**krt78.6 – keratin, type II cytoskeletal I, Xenopus tropicalis**

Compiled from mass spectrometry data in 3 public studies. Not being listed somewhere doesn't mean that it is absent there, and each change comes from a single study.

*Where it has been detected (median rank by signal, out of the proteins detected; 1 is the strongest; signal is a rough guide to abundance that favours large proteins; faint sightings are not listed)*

* toe tip with claw | #8 of 2100 (1 study)
* toe tip | #20 of 2300 (1 study)
* back skin | #170 of 2100 (1 study)
* stratum corneum | #200 of 290 (1 study)

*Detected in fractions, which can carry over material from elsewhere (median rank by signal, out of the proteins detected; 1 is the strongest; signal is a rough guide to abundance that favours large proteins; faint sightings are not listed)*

* skin, stratum corneum | #5 of 1200 (1 study)

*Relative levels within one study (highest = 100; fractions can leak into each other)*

* toe tip with claw 100, toe tip 22, back skin 1

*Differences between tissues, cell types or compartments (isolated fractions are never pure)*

* clawless outer toe tips vs back skin [Xenopus tropicalis]: 10-fold higher (n=3)
* clawed inner toe tips vs back skin [Xenopus tropicalis]: 49-fold higher (n=3)